## Equus caballus PTGFRN, prostaglandin F2 receptor inhibitor

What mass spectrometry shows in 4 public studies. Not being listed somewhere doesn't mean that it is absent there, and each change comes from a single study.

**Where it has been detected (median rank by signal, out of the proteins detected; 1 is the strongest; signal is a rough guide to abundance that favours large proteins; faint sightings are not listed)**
- common digital extensor tendon; #650 of 3800 (1 study)
- superficial digital flexor tendon; #790 of 4600 (1 study)
- deep digital flexor tendon; #780 of 3900 (1 study)
- right ventricle; #1900 of 4600 (1 study)
- left ventricle; #1800 of 3600 (2 studies, 1700 to 1900)
- right atrium; #2000 of 3900 (2 studies, 1800 to 2200)
- left atrium; #1800 of 3100 (3 studies, 1400 to 1800)